== I79_020407 (Ribose-phosphate pyrophosphokinase 2), Cricetulus griseus ==

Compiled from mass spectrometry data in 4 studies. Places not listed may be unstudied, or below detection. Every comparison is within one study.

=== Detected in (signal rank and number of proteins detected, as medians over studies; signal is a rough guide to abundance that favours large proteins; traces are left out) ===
  CHO-K1 cells | #360 of 910 (1 study)
  CHO cells | #510 of 1100 (1 study)
  V79 cells | #1000 of 2200 (1 study)

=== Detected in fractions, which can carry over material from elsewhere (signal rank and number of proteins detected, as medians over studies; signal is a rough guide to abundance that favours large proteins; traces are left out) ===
  CHO cells, subcellular fractions pooled | #380 of 4600 (1 study)